**RPL22B (Large ribosomal subunit protein eL22) in Candida albicans**

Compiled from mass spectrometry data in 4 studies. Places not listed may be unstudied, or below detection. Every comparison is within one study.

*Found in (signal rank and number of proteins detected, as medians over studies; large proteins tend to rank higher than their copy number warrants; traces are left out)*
cultured cells  #320 of 3600 (3 studies, 260 to 430)
bone marrow-derived macrophages (Mus musculus with Candida albicans)  #640 of 9300 (1 study)

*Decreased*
Lee medium vs YNB minimal medium — Candida albicans SC5314 cells — 1.7× (n=4)
gid4 deletion vs wild type, 15 min copper stress — Candida albicans cells — 1.5× (n=3)
15 min copper stress vs before copper, wild type — Candida albicans cells — 1.6× (n=3)